Title: Prefoldin subunit 4 (GIM3) in Saccharomyces cerevisiae

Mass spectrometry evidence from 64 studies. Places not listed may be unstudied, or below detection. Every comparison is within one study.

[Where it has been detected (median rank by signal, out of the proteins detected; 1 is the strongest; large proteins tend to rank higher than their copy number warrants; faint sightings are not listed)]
• cultured cells: rank 1100 of 3400 (59 studies, middle half 770 to 1500)
• colonies: rank 1100 of 2500 (1 study)

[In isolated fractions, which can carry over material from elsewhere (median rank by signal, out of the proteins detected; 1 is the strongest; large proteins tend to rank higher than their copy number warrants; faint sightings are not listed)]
• cultured cells, cytosol: rank 570 of 2600 (1 study)

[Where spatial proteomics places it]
• cytosol: yeast cells

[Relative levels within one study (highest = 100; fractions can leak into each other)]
• fractions of cultured cells: whole 100, crude membranes 11, carbonate-washed membranes 6
• fractions of cultured cells: cytosol 100, 3,000 g pellet 27, 1,000 g pellet 26, 12,000 g pellet 23, down to 78,000 g pellet 10

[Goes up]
• Zeocin vs untreated, in wild-type cells, in chromatin fraction of alpha-factor G1-arrested Saccharomyces cerevisiae cells: 1.4x (n=3)
• 42 °C for 60 min vs 25 °C, Hsf1-depleted Msn2/4-deleted cells, in Saccharomyces cerevisiae cells: 1.7x (n=3)
• desiccated and rehydrated soluble fraction vs total lysate, in clarified lysate of Saccharomyces cerevisiae BY4742 cells from log-phase culture: 2.3x (n=3)
• prior heat shock vs no heat shock, 1 h glucose starvation, in haploid Saccharomyces cerevisiae cells grown in SCD medium: 1.7x (n=4)
• 37 °C vs 23 °C in wild type, in mitochondria isolated from Saccharomyces cerevisiae YPH499 cells: 1.6x (n=4)

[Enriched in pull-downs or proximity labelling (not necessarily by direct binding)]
• DestniID-Odc1 proximity labeling vs empty-vector control, in streptavidin pull-downs of desthiobiotin-labeled proteins from Saccharomyces cerevisiae cells: quantified only in DestniID-Odc1 (n=3)